Uridylate kinase (pyrH) in Staphylococcus aureus

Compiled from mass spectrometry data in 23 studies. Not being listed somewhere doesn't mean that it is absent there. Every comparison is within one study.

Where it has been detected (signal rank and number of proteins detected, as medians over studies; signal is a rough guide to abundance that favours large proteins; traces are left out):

cultured cells; rank 230 of 1300 (22 studies, middle half 190 to 260)

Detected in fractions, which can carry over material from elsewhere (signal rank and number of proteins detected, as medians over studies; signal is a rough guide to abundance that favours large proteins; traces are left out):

cultured cells, cell surface; rank 66 of 560 (1 study)
cultured cells, culture medium; rank 280 of 1400 (1 study)

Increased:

Staphylococcus aureus JE2 (MRSA) cultures grown on agar; growth in milk vs growth on bovine serum: 1.9× (n=5)
Staphylococcus aureus NCTC 8325 bacteria adhered to 3D-printed Ti-6Al-4V ELI surfaces for 8 h; TiO2 nanotube surface vs plain 3D-printed titanium surface: 1.6× (n=3)

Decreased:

secreted proteins from Staphylococcus aureus USA300 LAC cultures grown in TSB; 6 h vs 3 h of growth: 9.2× (n=4)
secreted proteins from Staphylococcus aureus USA300 LAC cultures grown in TSB; 16 h vs 3 h of growth: 5× (n=4)